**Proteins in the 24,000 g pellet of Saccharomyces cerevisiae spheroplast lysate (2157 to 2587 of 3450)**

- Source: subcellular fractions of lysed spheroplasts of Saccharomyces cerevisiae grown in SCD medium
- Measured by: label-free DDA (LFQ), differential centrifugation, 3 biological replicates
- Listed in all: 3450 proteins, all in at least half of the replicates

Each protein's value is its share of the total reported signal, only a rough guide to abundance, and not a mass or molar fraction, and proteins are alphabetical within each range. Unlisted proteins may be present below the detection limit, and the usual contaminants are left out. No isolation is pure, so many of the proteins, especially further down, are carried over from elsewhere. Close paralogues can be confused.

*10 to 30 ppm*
Gene,Protein name,Annotated in
ACK1,Activator of C kinase protein 1,
ADE8,Phosphoribosylglycinamide formyltransferase,
ADH5,Alcohol dehydrogenase 5,cytoplasm
AFT1,Iron-regulated transcriptional activator AFT1,nucleus
AGE1,ADP-ribosylation factor GTPase-activating protein effector protein 1,cytoplasm
AIM2,Protein AIM2,cytoplasm
AIM21,Altered inheritance of mitochondria protein 21,cytoplasm and cytoskeleton
AIM29,Altered inheritance rate of mitochondria protein 29,cytoplasm
AIR1,Protein AIR1,cytoplasm and nucleus
ALG11,"GDP-Man:Man(3)GlcNAc(2)-PP-Dol alpha-1,2-mannosyltransferase",endoplasmic reticulum
ALG8,"Dolichyl pyrophosphate Glc1Man9GlcNAc2 alpha-1,3-glucosyltransferase",endoplasmic reticulum
ALT2,Inactive alanine aminotransferase,cytoplasm and nucleus
ALY1,Arrestin-related trafficking adapter 6,cytoplasm
APJ1,J domain-containing protein APJ1,cytoplasm and nucleus
APM3,AP-3 complex subunit mu,Golgi and cytoplasmic vesicle membrane
APT2,Adenine phosphoribosyltransferase 2,cytoplasm
ASF1,Histone chaperone ASF1,nucleus
ATG17,Autophagy-related protein 17,cytoplasm and preautophagosomal structure membrane
AVT1,Vacuolar amino acid transporter 1,vacuole
BAR1,Barrierpepsin,secreted
BAS1,Myb-like DNA-binding protein BAS1,nucleus
BCH2,Protein BCH2,Golgi
BDF2,Bromodomain-containing factor 2,cytoplasm and nucleus
BEM1,Bud emergence protein 1,cytoplasm and cytoskeleton
BET5,Trafficking protein particle complex subunit BET5,Golgi and endoplasmic reticulum
BIK1,Nuclear fusion protein BIK1,cytoplasm and cytoskeleton
BMT2,25S rRNA (adenine(2142)-N(1))-methyltransferase,nucleus and nucleolus
BMT5,25S rRNA (uridine(2634)-N(3))-methyltransferase,nucleus and nucleolus
BMT6,25S rRNA (uridine(2843)-N(3))-methyltransferase,cytoplasm and nucleus
BNA6,Nicotinate-nucleotide pyrophosphorylase [carboxylating],cytoplasm and nucleus
BNR1,BNI1-related protein 1,
BOI2,BEM1-interacting protein 2,bud and bud neck
BRF1,Transcription factor IIIB 70 kDa subunit,nucleus
BSP1,F-actin capping regulator BSP1,cytoplasm and cytoskeleton
BST1,GPI inositol-deacylase,endoplasmic reticulum
BUD13,Pre-mRNA-splicing factor CWC26,cytoplasm and nucleus
BUD27,Bud site selection protein 27,cytoplasm
BUD3,Bud site selection protein 3,
CAB2,Phosphopantothenate--cysteine ligase CAB2,cytoplasm and nucleus
CAF130,Protein CAF130,cytoplasm and nucleus
CAF16,CCR4-associated factor 16,cytoplasm and nucleus
CAP2,F-actin-capping protein subunit beta,cytoplasm and cytoskeleton
CCA1,"CCA tRNA nucleotidyltransferase, mitochondrial",mitochondrion and cytoplasm
CDC13,Cell division control protein 13,chromosome and telomere
CDC15,Cell division control protein 15,cytoplasm and cytoskeleton
CDC4,Cell division control protein 4,nucleus
CDC9,DNA ligase 1,mitochondrion and nucleus
CEF1,Pre-mRNA-splicing factor CEF1,cytoplasm and nucleus
CET1,mRNA-capping enzyme subunit beta,nucleus
CHS6,Chitin biosynthesis protein CHS6,Golgi
CKI1,Choline kinase,cytoplasm
CKS1,Cyclin-dependent kinases regulatory subunit,
CLF1,Pre-mRNA-splicing factor CLF1,nucleus
CMK2,Calcium/calmodulin-dependent protein kinase II,
CMR1,DNA damage-binding protein CMR1,cytoplasm and nucleus
CRT10,Protein CRT10,
CRZ1,Transcriptional regulator CRZ1,nucleus and cytoplasm
CSN12,Cop9 signalosome complex subunit 12,cytoplasm and nucleus
CST26,2-acyl-1-lysophosphatidylinositol acyltransferase,lipid droplet
CST6,ATF/CREB activator 2,nucleus
CTF18,Chromosome transmission fidelity protein 18,nucleus
CTI6,Histone deacetylase complex subunit CTI6,nucleus
CTK2,CTD kinase subunit beta,nucleus and nucleolus
CTK3,CTD kinase subunit gamma,nucleus and nucleolus
CUE2,Endonuclease CUE2,
CUE4,CUE domain-containing protein CUE4,cytoplasm and endoplasmic reticulum
CWH43,Protein CWH43,cell membrane and endoplasmic reticulum
DAL81,Transcriptional activator protein DAL81,nucleus
DAM1,DASH complex subunit DAM1,nucleus and cytoplasm
DAP1,Damage response protein 1,
DCS1,m7GpppX diphosphatase,cytoplasm and perinuclear region
DIB1,Spliceosomal protein DIB1,nucleus
DID4,DOA4-independent degradation protein 4,cytoplasm and endosome membrane
DMA1,E3 ubiquitin-protein ligase DMA1,cytoplasm
DMA2,E3 ubiquitin-protein ligase DMA2,cytoplasm
DNM1,Dynamin-related protein DNM1,mitochondrion
DSC3,DSC E3 ubiquitin ligase complex subunit 3,endoplasmic reticulum
DSD1,D-serine dehydratase,
DUG2,Probable di- and tripeptidase DUG2,cytoplasm and nucleus
DUN1,DNA damage response protein kinase DUN1,nucleus
DUS4,tRNA-dihydrouridine(20a/20b) synthase [NAD(P)+],
EAF5,Chromatin modification-related protein EAF5,nucleus
ECM2,Pre-mRNA-splicing factor SLT11,nucleus
ECM27,Protein ECM27,membrane
EFM4,Protein-lysine N-methyltransferase EFM4,cytoplasm
EGT2,Protein EGT2,secreted and cell wall
ELM1,Serine/threonine-protein kinase ELM1,
ELO1,Fatty acid elongase 1,endoplasmic reticulum
EMC10,Endoplasmic reticulum membrane protein complex subunit 10,endoplasmic reticulum
EMP46,Protein EMP46,Golgi and endoplasmic reticulum
ENT2,Epsin-2,cytoplasm and membrane
ERG24,Delta(14)-sterol reductase ERG24,membrane
ERG29,Ergosterol biosynthesis protein 29,endoplasmic reticulum
ERP3,Protein ERP3,endoplasmic reticulum
ERP5,Protein ERP5,endoplasmic reticulum
EUG1,Protein disulfide-isomerase EUG1,endoplasmic reticulum
EXO70,Exocyst complex component EXO70,cytoplasmic vesicle and secretory vesicle
FAP7,Adenylate kinase isoenzyme 6 homolog FAP7,cytoplasm and nucleus
FDO1,Protein FDO1,
FEN2,Pantothenate transporter FEN2,cell membrane
FIP1,Pre-mRNA polyadenylation factor FIP1,nucleus
FKH1,Fork head protein homolog 1,nucleus and cytoplasm
FOL1,Folic acid synthesis protein FOL1,mitochondrion
FSH3,Family of serine hydrolases 3,
FYV10,GID complex subunit 9,cytoplasm and nucleus
FYV8,Protein FYV8,
FZF1,Zinc finger protein FZF1,nucleus
GFD2,Good for full DBP5 activity protein 2,
GIM4,Prefoldin subunit 2,cytoplasm
GIP4,GLC7-interacting protein 4,cytoplasm
GIS1,Transcriptional activator/repressor GIS1,nucleus
GLC8,Protein GLC8,
GLD1,Golgi/endosome-localized DSC protein 1,Golgi and endosome membrane
GLO1,Glyoxalase I,
GLO4,"Hydroxyacylglutathione hydrolase, mitochondrial",mitochondrion
GPI11,Glycosylphosphatidylinositol anchor biosynthesis protein 11,endoplasmic reticulum
GPP2,Glycerol-1-phosphate phosphohydrolase 2,cytoplasm and nucleus
GPT2,Glycerol-3-phosphate O-acyltransferase 2,lipid droplet and endoplasmic reticulum
GRE3,NADPH-dependent aldose reductase GRE3,cytoplasm and nucleus
GRX4,Monothiol glutaredoxin-4,
GSH2,Glutathione synthetase GSH2,
GTR1,GTP-binding protein GTR1,vacuole
GTS1,Protein GTS1,nucleus
GYP6,GTPase-activating protein GYP6,cytoplasm
HAL5,Serine/threonine-protein kinase HAL5,
HAL9,Halotolerance protein 9,cytoplasm and nucleus
HAP2,Transcriptional activator HAP2,nucleus
HCS1,DNA polymerase alpha-associated DNA helicase A,cytoplasm and nucleus
HDA3,HDA1 complex subunit 3,nucleus
HEM3,Porphobilinogen deaminase,
HER1,HMG2-induced ER-remodeling protein 1,cytoplasm
HFD1,Fatty aldehyde dehydrogenase HFD1,lipid droplet and mitochondrion
HIS6,1-(5-phosphoribosyl)-5-[(5-phosphoribosylamino)methylideneamino] imidazole-4-carboxamide isomerase,cytoplasm
HOL1,Protein HOL1,membrane
HOS2,Probable histone deacetylase HOS2,nucleus
HPC2,Histone promoter control protein 2,nucleus and chromosome
HPM1,Histidine protein methyltransferase 1,cytoplasm and nucleus
HSH49,Protein HSH49,nucleus
HSL1,Probable serine/threonine-protein kinase HSL1,bud neck
HSP12,12 kDa heat shock protein,
HSP26,Heat shock protein 26,
HXT4,Low-affinity glucose transporter HXT4,cell membrane
IBD2,Protein IBD2,cytoplasm and cytoskeleton
IES1,Ino eighty subunit 1,nucleus
IES2,Ino eighty subunit 2,nucleus
IES3,Ino eighty subunit 3,nucleus
IES4,Ino eighty subunit 4,nucleus
IGO1,mRNA stability protein IGO1,
IMG1,Large ribosomal subunit protein bL19m,mitochondrion
IMP2',Sugar utilization regulatory protein IMP2,
INP51,"Phosphatidylinositol 4,5-bisphosphate 5-phosphatase INP51",cytoplasm and cytoskeleton
ISM1,"Isoleucine--tRNA ligase, mitochondrial",mitochondrion
ITC1,Imitation switch two complex protein 1,nucleus
IVY1,Protein IVY1,vacuole
JLP2,Protein JLP2,cytoplasm
KAR3,Kinesin-like protein KAR3,cytoplasm and cytoskeleton
KCS1,Inositol hexakisphosphate kinase 1,cytoplasm
KEL1,Kelch repeat-containing protein 1,
KSP1,Serine/threonine-protein kinase KSP1,nucleus
KSS1,Mitogen-activated protein kinase KSS1,nucleus and cytoplasm
KTI12,Protein KTI12,cytoplasm and nucleus
LAA1,AP-1 accessory protein LAA1,Golgi and cytoplasmic vesicle
LAA2,Clathrin adapter accessory protein LAA2,cytoplasmic vesicle and clathrin-coated vesicle
LAG1,Ceramide synthase LAG1,endoplasmic reticulum
LAS1,Protein LAS1,nucleus and mitochondrion
LCD1,DNA damage checkpoint protein LCD1,cytoplasm and nucleus
LDO45,Lipid droplet organization protein LDO45,endoplasmic reticulum and lipid droplet
LST4,Protein LST4,
LYS14,Lysine biosynthesis regulatory protein LYS14,nucleus
MAF1,Repressor of RNA polymerase III transcription MAF1,cytoplasm and nucleus
MAG2,E3 ubiquitin-protein ligase MAG2,cytoplasm
MCD1,Sister chromatid cohesion protein 1,nucleus and chromosome
MCD4,GPI ethanolamine phosphate transferase 1,endoplasmic reticulum and Golgi
MCM6,DNA replication licensing factor MCM6,nucleus
MCM7,DNA replication licensing factor MCM7,cytoplasm and nucleus
MCP2,ABC1 family protein MCP2,mitochondrion
MED2,Mediator of RNA polymerase II transcription subunit 2,nucleus
MED7,Mediator of RNA polymerase II transcription subunit 7,nucleus
MET31,Transcriptional regulator MET31,cytoplasm and nucleus
MET4,Transcriptional activator of sulfur metabolism MET4,nucleus
MNS1,"Endoplasmic reticulum mannosyl-oligosaccharide 1,2-alpha-mannosidase",endoplasmic reticulum
MPA43,Protein MPA43,
MPE1,Protein MPE1,nucleus
MRE11,Double-strand break repair protein MRE11,nucleus and chromosome
MSC2,Probable zinc transporter MSC2,endoplasmic reticulum and nucleus
MSL5,Branchpoint-bridging protein,nucleus
MTD1,Methylenetetrahydrofolate dehydrogenase [NAD(+)],cytoplasm and nucleus
MUD1,U1 small nuclear ribonucleoprotein A,nucleus
MXR1,Peptide methionine sulfoxide reductase,
NCS2,Cytoplasmic tRNA 2-thiolation protein 2,cytoplasm
NGL2,RNA exonuclease NGL2,cytoplasm and nucleus
NGR1,Negative growth regulatory protein NGR1,
NIC96,Nucleoporin NIC96,nucleus and nuclear pore complex
NIT3,Omega-amidase NIT3,
NMA111,Pro-apoptotic serine protease NMA111,nucleus
NMA2,Nicotinamide/nicotinic acid mononucleotide adenylyltransferase 2,nucleus
NMD2,Nonsense-mediated mRNA decay protein 2,cytoplasm
NNR1,NAD(P)H-hydrate epimerase,cytoplasm and mitochondrion
NNR2,ATP-dependent (S)-NAD(P)H-hydrate dehydratase,cytoplasm
NOP19,Nucleolar protein 19,nucleus and nucleolus
NPA3,GPN-loop GTPase 1,cytoplasm
NPR2,Nitrogen permease regulator 2,vacuole
NPR3,Nitrogen permease regulator 3,vacuole
NUF2,Kinetochore protein NUF2,nucleus and chromosome
NVJ2,Nucleus-vacuole junction protein 2,endoplasmic reticulum and nucleus
NYV1,Vacuolar v-SNARE NYV1,vacuole
ORC2,Origin recognition complex subunit 2,nucleus
ORC6,Origin recognition complex subunit 6,nucleus
ORM1,Protein ORM1,endoplasmic reticulum
OSH7,Oxysterol-binding protein homolog 7,cytoplasm and cell membrane
OST6,Dolichyl-diphosphooligosaccharide--protein glycosyltransferase subunit OST6,endoplasmic reticulum
OTU2,OTU domain-containing protein 2,
PAL1,Protein PAL1,cell membrane
PBA1,Proteasome chaperone 1,cytoplasm
PCL6,PHO85 cyclin-6,cytoplasm and nucleus
PDC2,Protein PDC2,
PEX15,Peroxisomal membrane protein PEX15,peroxisome and endoplasmic reticulum
PEX3,Peroxisomal biogenesis factor 3,peroxisome
PFF1,Vacuolar membrane protease,vacuole
PGD1,Mediator of RNA polymerase II transcription subunit 3,nucleus
PHO4,Phosphate system positive regulatory protein PHO4,cytoplasm and nucleus
PIK1,Phosphatidylinositol 4-kinase PIK1,nucleus and Golgi
PLP2,Phosducin-like protein 2,cytoplasm
PMC1,Calcium-transporting ATPase 2,vacuole
PMD1,Negative regulator of sporulation PMD1,cytoplasm
PMU1,Probable phosphoglycerate mutase PMU1,cytoplasm and nucleus
PNP1,Purine nucleoside phosphorylase,
POF1,Nicotinamide mononucleotide adenylyltransferase,cytoplasm and nucleus
POL32,DNA polymerase delta subunit 3,nucleus
POP1,Ribonucleases P/MRP protein subunit POP1,cytoplasm and nucleus
POP5,Ribonuclease P/MRP protein subunit POP5,cytoplasm and nucleus
POP8,Ribonucleases P/MRP protein subunit POP8,nucleus
PPS1,Dual specificity protein phosphatase PPS1,
PPT1,Serine/threonine-protein phosphatase T,nucleus
PRD1,Saccharolysin,cytoplasm
PRE2,Proteasome subunit beta type-5,cytoplasm and nucleus
PRM15,Phosphoribomutase,cytoplasm and nucleus
PRP11,Pre-mRNA-splicing factor PRP11,nucleus
PRP18,Pre-mRNA-splicing factor 18,nucleus
PRP2,Pre-mRNA-splicing factor ATP-dependent RNA helicase-like protein PRP2,nucleus
PRP21,Pre-mRNA-splicing factor PRP21,nucleus
PRP24,U4/U6 snRNA-associated-splicing factor PRP24,nucleus
PRP28,Pre-mRNA-splicing ATP-dependent RNA helicase PRP28,cytoplasm and nucleus
PRP3,U4/U6 small nuclear ribonucleoprotein PRP3,nucleus
PRP46,Pre-mRNA-splicing factor PRP46,cytoplasm and nucleus
PRP9,Pre-mRNA-splicing factor PRP9,nucleus
PRY2,Protein PRY2,secreted
PSR1,Phosphatase PSR1,cell membrane
PTC3,Protein phosphatase 2C homolog 3,cytoplasm and nucleus
PTI1,Protein PTI1,nucleus
PTP1,Tyrosine-protein phosphatase 1,cytoplasm
PYC1,Pyruvate carboxylase 1,cytoplasm
QNS1,Glutamine-dependent NAD(+) synthetase,
RAD1,DNA repair protein RAD1,nucleus
RAD26,DNA repair and recombination protein RAD26,nucleus
RAD5,DNA repair protein RAD5,cytoplasm and nucleus
RAD7,DNA repair protein RAD7,
RAD9,DNA repair protein RAD9,nucleus
RAS1,Ras-like protein 1,cell membrane
RCK2,Serine/threonine-protein kinase RCK2,cytoplasm
RDS3,Pre-mRNA-splicing factor RDS3,nucleus
RER2,Dehydrodolichyl diphosphate synthase complex subunit RER2,endoplasmic reticulum
RGA1,Rho-type GTPase-activating protein 1,
RHO4,GTP-binding protein RHO4,cell membrane
RIA1,Ribosome assembly protein 1,cytoplasm
RIB5,Riboflavin synthase,
RIT1,tRNA A64-2'-O-ribosylphosphate transferase,
RMD8,Sporulation protein RMD8,membrane
RNH202,Ribonuclease H2 subunit B,nucleus
ROD1,Protein ROD1,membrane
ROT2,Glucosidase 2 subunit alpha,endoplasmic reticulum
RPB9,DNA-directed RNA polymerase II subunit RPB9,nucleus and nucleolus
RRN5,RNA polymerase I-specific transcription initiation factor RRN5,nucleus and nucleolus
RTG3,Retrograde regulation protein 3,nucleus
RTK1,Probable serine/threonine-protein kinase RTK1,
RTT10,tRNA (34-2'-O)-methyltransferase regulator RTT10,cytoplasm and endosome
RTT101,Cullin-8,cytoplasm and nucleus
RUD3,GRIP domain-containing protein RUD3,Golgi
SAC7,GTPase-activating protein SAC7,cytoplasm and cytoskeleton
SAN1,Protein SAN1,
SAP30,Transcriptional regulatory protein SAP30,nucleus
SAT4,Serine/threonine-protein kinase HAL4/SAT4,
SAW1,Single-strand annealing weakened protein 1,nucleus
SAY1,Steryl acetyl hydrolase 1,endoplasmic reticulum
SBE22,Protein SBE22,cytoplasm and Golgi
SCC4,MAU2 chromatid cohesion factor homolog,nucleus
SCP1,Transgelin,cytoplasm and cytoskeleton
SCW11,Probable family 17 glucosidase SCW11,secreted and cell wall
SEC11,Signal peptidase complex catalytic subunit SEC11,endoplasmic reticulum
SEC12,Guanine nucleotide-exchange factor SEC12,endoplasmic reticulum and Golgi
SEC15,Exocyst complex component SEC15,cytoplasm and cell membrane
SEC5,Exocyst complex component SEC5,
SEC9,Protein transport protein SEC9,
SEN2,tRNA-splicing endonuclease subunit SEN2,nucleus and endomembrane system
SET5,Histone-lysine N-methyltransferase SET5,nucleus and chromosome
SHP1,UBX domain-containing protein 1,nucleus and cytoplasm
SIR3,Regulatory protein SIR3,nucleus
SIT4,Serine/threonine-protein phosphatase PP1-1,cytoplasm
SKG1,Suppressor of lethality of KEX2 GAS1 double null mutant protein 1,cell membrane and bud membrane
SKG3,Protein SKG3,cytoplasm and bud neck
SKG6,Protein SKG6,membrane
SLK19,Kinetochore protein SLK19,chromosome and centromere
SLM2,"Phosphatidylinositol 4,5-bisphosphate-binding protein SLM2",cell membrane
SLT2,Mitogen-activated protein kinase SLT2/MPK1,
SMX2,Small nuclear ribonucleoprotein G,nucleus and cytoplasm
SNA4,Protein SNA4,vacuole
SNP1,U1 small nuclear ribonucleoprotein 70 kDa homolog,nucleus
SNQ2,Protein SNQ2,membrane
SNT1,Probable DNA-binding protein SNT1,nucleus
SNU56,56 kDa U1 small nuclear ribonucleoprotein component,nucleus
SNU66,66 kDa U4/U6.U5 small nuclear ribonucleoprotein component,nucleus
SOP4,Protein SOP4,endoplasmic reticulum
SPC1,Signal peptidase complex subunit 1,endoplasmic reticulum
SPT3,SAGA complex subunit SPT3,nucleus and cytoplasm
SRB8,Mediator of RNA polymerase II transcription subunit 12,nucleus
SRO77,Lethal(2) giant larvae protein homolog SRO77,
SRP102,Signal recognition particle receptor subunit beta,endoplasmic reticulum
SSE2,Heat shock protein homolog SSE2,
SSU72,RNA polymerase II subunit A C-terminal domain phosphatase SSU72,nucleus
STE12,Protein STE12,nucleus
STE23,A-factor-processing enzyme,membrane
STP3,Zinc finger protein STP3,nucleus
STT4,Phosphatidylinositol 4-kinase STT4,
SUM1,Suppressor of mar1-1 protein,nucleus
SWA2,Auxilin-like clathrin uncoating factor SWA2,cytoplasm and endoplasmic reticulum
SWC3,SWR1-complex protein 3,nucleus
SWP82,SWI/SNF global transcription activator complex subunit SWP82,nucleus
SYN8,Syntaxin-8,endosome membrane
TAF13,Transcription initiation factor TFIID subunit 13,nucleus
TAF7,Transcription initiation factor TFIID subunit 7,nucleus
TAP42,Type 2A phosphatase-associated protein 42,
TAT2,Tryptophan permease,membrane
TED1,Protein TED1,endoplasmic reticulum
TEM1,Protein TEM1,
TEX1,Protein TEX1,nucleus
TFB3,RNA polymerase II transcription factor B subunit 3,nucleus
TFC1,Transcription factor tau 95 kDa subunit,nucleus
TFC3,Transcription factor tau 138 kDa subunit,nucleus and mitochondrion
TFC4,Transcription factor tau 131 kDa subunit,nucleus
TFG1,Transcription initiation factor IIF subunit alpha,nucleus
TIM10,Mitochondrial import inner membrane translocase subunit TIM10,mitochondrion
TIP20,Protein transport protein TIP20,endoplasmic reticulum
TOA2,Transcription initiation factor IIA subunit 2,cytoplasm and nucleus
TOF1,Topoisomerase 1-associated factor 1,nucleus
TOR2,Serine/threonine-protein kinase TOR2,cell membrane and vacuole
TPO2,Polyamine transporter 2,cell membrane
TPT1,tRNA 2'-phosphotransferase,
TRI1,Protein TRI1,cytoplasm and nucleus
TRM11,tRNA (guanine(10)-N(2))-methyltransferase,cytoplasm
TRM2,tRNA (uracil(54)-C(5))-methyltransferase,
TRM7,tRNA (cytidine(32)/guanosine(34)-2'-O)-methyltransferase,cytoplasm
TRM8,tRNA (guanine-N(7)-)-methyltransferase,nucleus
TSR4,20S rRNA accumulation protein 4,cytoplasm
TUL1,Transmembrane E3 ubiquitin-protein ligase 1,Golgi
TWF1,Twinfilin-1,cytoplasm and cytoskeleton
TYR1,Prephenate dehydrogenase [NADP(+)],
UBC6,Ubiquitin-conjugating enzyme E2 6,endoplasmic reticulum
UBR1,E3 ubiquitin-protein ligase UBR1,
UBX2,UBX domain-containing protein 2,endoplasmic reticulum
UBX6,UBX domain-containing protein 6,
UFD1,Ubiquitin fusion degradation protein 1,
UFE1,Syntaxin UFE1,endoplasmic reticulum
ULS1,ATP-dependent helicase ULS1,nucleus
UME6,Transcriptional regulatory protein UME6,nucleus
UNG1,Uracil-DNA glycosylase,mitochondrion and nucleus
UPC2,Sterol uptake control protein 2,nucleus
UPF3,Nonsense-mediated mRNA decay protein 3,nucleus
URA8,CTP synthase 2,cytoplasm
UTR4,Enolase-phosphatase E1,cytoplasm and nucleus
VAC14,Vacuole morphology and inheritance protein 14,vacuole
VAM6,Vacuolar morphogenesis protein 6,vacuole
VAM7,Vacuolar morphogenesis protein 7,vacuole
VHT1,Vitamin H transporter,cell membrane
VID27,Vacuolar import and degradation protein 27,cytoplasm
VMA22,Vacuolar ATPase assembly protein VMA22,
VMS1,tRNA endonuclease VMS1,cytoplasm and mitochondrion
VPS15,Serine/threonine-protein kinase VPS15,Golgi and endosome membrane
VPS27,Vacuolar protein sorting-associated protein 27,endosome membrane
VPS30,Vacuolar protein sorting-associated protein 30,endosome membrane and vacuole
VPS34,Phosphatidylinositol 3-kinase VPS34,Golgi and endosome membrane
VPS4,Vacuolar protein sorting-associated protein 4,endosome membrane
VPS51,Vacuolar protein sorting-associated protein 51,Golgi and endosome membrane
VPS71,Vacuolar protein sorting-associated protein 71,nucleus
VPS72,Vacuolar protein sorting-associated protein 72,nucleus
VPS9,Vacuolar protein sorting-associated protein 9,cytoplasm
VTC3,Vacuolar transporter chaperone 3 complex subunit 3,vacuole and cytoplasm
YAF9,Protein AF-9 homolog,cytoplasm and nucleus
YAK1,Dual specificity protein kinase YAK1,cytoplasm and nucleus
YBR056W,Uncharacterized glycosyl hydrolase YBR056W,mitochondrion
YBR225W,Uncharacterized protein YBR225W,
YBR242W,5'-deoxynucleotidase YBR242W,
YCG1,Condensin complex subunit 3,nucleus and cytoplasm
YCK3,Casein kinase I homolog 3,cell membrane and nucleus
YDL144C,Uncharacterized protein YDL144C,cytoplasm and nucleus
YDR338C,Uncharacterized transporter YDR338C,membrane
YEH1,Sterol esterase 1,lipid droplet and membrane
YEH2,Sterol esterase 2,cell membrane
YER034W,Uncharacterized protein YER034W,
YER137C,Uncharacterized protein YEL137C,
YGL185C,Putative 2-hydroxyacid dehydrogenase YGL185C,
YGR237C,Uncharacterized protein YGR237C,
YGR266W,Uncharacterized protein YGR266W,
YJL193W,Uncharacterized transporter YJL193W,membrane
YJR011C,Uncharacterized protein YJR011C,
YKL023W,Uncharacterized protein YKL023W,cytoplasm
YKR018C,IML2-like protein YKR018C,cytoplasm and nucleus
YLL032C,KH domain-containing protein YLL032C,cytoplasm
YLR278C,Uncharacterized transcriptional regulatory protein YLR278C,nucleus
YLR287C,Uncharacterized protein YLR287C,cytoplasm
YLR352W,F-box protein YLR352W,
YLR361C-A,Uncharacterized protein YLR361C-A,
YML108W,Uncharacterized protein YML108W,
YML119W,Uncharacterized protein YML119W,
YML131W,Uncharacterized membrane protein YML131W,membrane
YMR1,Phosphoinositide 3-phosphatase,cytoplasm
YMR102C,WD repeat-containing protein YMR102C,
YMR155W,Uncharacterized membrane protein YMR155W,membrane
YMR265C,Uncharacterized protein YMR265C,
YNL108C,Uncharacterized protein YNL108C,
YNL208W,Uncharacterized protein YNL208W,mitochondrion
YNL320W,Uncharacterized membrane protein YNL320W,mitochondrion
YOL057W,Probable dipeptidyl peptidase 3,cytoplasm
YOL098C,Uncharacterized protein YOL098C,
YOR283W,Broad-specificity phosphatase YOR283W,cytoplasm and nucleus
YPK9,Vacuolar cation-transporting ATPase YPK9,vacuole
YPL247C,WD repeat-containing protein YPL247C,cytoplasm and nucleus
YPR089W,Dilute domain-containing protein YPR089W,Golgi
YPR114W,Uncharacterized TLC domain-containing protein YPR114W,endoplasmic reticulum
YPR172W,Pyridoxamine 5'-phosphate oxidase homolog,cytoplasm and nucleus
ZRG17,Protein ZRG17,endoplasmic reticulum
ZTA1,Probable quinone oxidoreductase,